H2bc18, Histone H2B type 2-B in Mus musculus [Q64525]

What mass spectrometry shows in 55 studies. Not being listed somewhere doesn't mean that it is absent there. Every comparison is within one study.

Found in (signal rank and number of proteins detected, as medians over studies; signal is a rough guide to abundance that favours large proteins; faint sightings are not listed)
• pluripotent stem cells [#1 of 7000 (1 study)]
• cultured microglia [#2 of 7000 (1 study)]
• Paneth cells [#4 of 4600 (1 study)]
• B cells [#5 of 6000 (1 study)]
• Paneth cells (Mus musculus with Salmonella enterica) [#5 of 4600 (1 study)]
• spleen [#6 of 5000 (4 studies, 2 to 210)]
• GT1-7 cells [#8 of 4200 (1 study)]
• visceral adipose tissue [#13 of 8700 (1 study)]
• sublingual gland [#11 of 3900 (1 study)]
• subcutaneous adipose tissue [#17 of 8700 (1 study)]
• large intestine [#19 of 7300 (1 study)]
• stomach [#26 of 7700 (3 studies, 4 to 33)]
• astrocytes [#24 of 5500 (1 study)]
• retina [#15 of 2000 (5 studies, 1 to 890)]
• cochlea [#14 of 1300 (1 study)]
• CLU177 cells [#26 of 4100 (1 study)]
• intestine [#36 of 6000 (2 studies, 3 to 69)]
• small intestine [#39 of 5200 (1 study)]
• spinal cord [#36 of 4100 (2 studies, 32 to 41)]
• pulmonary artery smooth muscle cells [#28 of 2200 (1 study)]
• ML-1 cells [#50 of 7000 (1 study)]
• MC3T3 cells [#14 of 480 (1 study)]
• submandibular gland [#60 of 3900 (1 study)]
• tendon [#47 of 2300 (1 study)]
• gonadal adipose tissue [#88 of 6400 (1 study)]
• Th2 cells [#110 of 7100 (1 study)]
• subcutaneous white adipose tissue [#110 of 6100 (1 study)]
• quadriceps muscle [#240 of 3100 (1 study)]
• marginal zone B cells [#390 of 4900 (1 study)]
• splenic marginal zone B cells [#390 of 4900 (1 study)]
• B16-F10 cells [#520 of 7400 (1 study)]
• cultured hippocampal neurons [#450 of 4400 (1 study)]
• kidney (Mus musculus with Mouse kidney parvovirus) [#320 of 2100 (1 study)]
• thalamus [#720 of 8800 (1 study)]
• feces [#280 of 990 (1 study)]
• frontal cortex [#760 of 4200 (1 study)]
• naive CD8+ T cells [#760 of 4300 (1 study)]
• cytotoxic T cells [#1700 of 5700 (2 studies, 5 to 3500)]
• spinal cord neural stem cells [#2200 of 5400 (1 study)]
• CD8+ T cells [#2800 of 6600 (7 studies, 5 to 4300)]
• T cells [#3300 of 7400 (1 study)]
• thoracic aorta [#3500 of 7900 (1 study)]
• lung tumor [#3100 of 4400 (1 study)]
• prefrontal cortex [#3800 of 6200 (1 study)]
• hypothalamus [#4400 of 6300 (1 study)]

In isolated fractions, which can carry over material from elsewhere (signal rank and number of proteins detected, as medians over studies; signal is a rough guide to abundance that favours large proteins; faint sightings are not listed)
• pluripotent stem cells, chromatin [#3 of 5600 (1 study)]
• kidney, nuclear extract [#4 of 7200 (1 study)]
• lung, nuclear extract [#6 of 7400 (1 study)]
• liver, nuclear extract [#6 of 6500 (1 study)]
• GT1-7 cells, mitochondria [#7 of 3400 (1 study)]
• retina outer nuclear layer, outer nuclear layer [#9 of 3200 (1 study)]
• retina photoreceptor segments, photoreceptor segments [#100 of 3000 (1 study)]

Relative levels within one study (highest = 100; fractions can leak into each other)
• blastocyst 100, morula 51, 8-cell embryo 46, 4-cell embryo 24, down to MII oocytes 9
• microglia 100, cultured microglia 49, BV-2 cells 7
• large intestine 100, heart 82, liver 70, stomach 69, down to spleen 11

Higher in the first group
• rapamycin vs no rapamycin, both with anti-IgM + anti-CD40 + IL-4 — primary B cells from mouse lymph nodes, activated in culture — 2.1-fold (n=3)
• DSS colitis day 38 vs healthy — decellularized extracellular matrix of colon from mice — 3-fold (n=5)
• DSS colitis day 80 vs healthy — decellularized extracellular matrix of colon from mice — 2-fold (n=5)
• Apc/Smad4 intestinal cancer cachexia vs wild-type littermates, females — liver of C57BL/6N-background mice — 1.4-fold (n=2)
• Apc/Smad4 intestinal cancer cachexia vs wild-type littermates, males — liver of C57BL/6N-background mice — 1.4-fold (n=2)

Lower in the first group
• LPS + IL-4 stimulation vs naive — primary B cells from mouse lymph nodes, activated in culture — 1.8-fold (n=3)
• activated vs naive — primary B cells from mouse lymph nodes — quantified only in Naive (n=3)
• anti-IgM (40 h) vs naive — B cells purified from lymph nodes of adult C57BL/6 mice — 4.2-fold (n=3)
• anti-IgM + anti-CD40 (40 h) vs naive — B cells purified from lymph nodes of adult C57BL/6 mice — 4.3-fold (n=3)
• anti-IgM + anti-CD40 + IL-4 (40 h) vs naive — B cells purified from lymph nodes of adult C57BL/6 mice — 2.7-fold (n=3)
• anti-IgM + IL-4 (40 h) vs naive — B cells purified from lymph nodes of adult C57BL/6 mice — 2-fold (n=3)
• CD3/CD28 activation for 48 h vs non-stimulated, empty vector — primary CD4+ T cells from mice transduced with an empty vector — 3.2-fold (n=4)
• neonatal vs normal-hearing adult — cochleae of male BALB/c mice vs cochleae of adult male BALB/c mice — 1.7-fold (n=3)
• cycloheximide (12 h) vs untreated (12 h) — cultured early preimplantation embryos of mice — 1.9-fold (n=2)
• 4 weeks vs 1 week of age — kidney of C57BL/6J mice — 1.8-fold (n=10)
• hypoxia vs normoxia, wild type — murine T cells — 1.6-fold (n=4)

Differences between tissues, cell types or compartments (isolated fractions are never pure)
• kidney vs liver, ZT10 — Mus musculus nuclear extract — 1.5-fold higher (n=3)
• lung vs liver, ZT10 — Mus musculus nuclear extract — 2.5-fold higher (n=3)
• outer nuclear layer vs photoreceptor segments, in control mice — Mus musculus — 6.3-fold higher (n=6)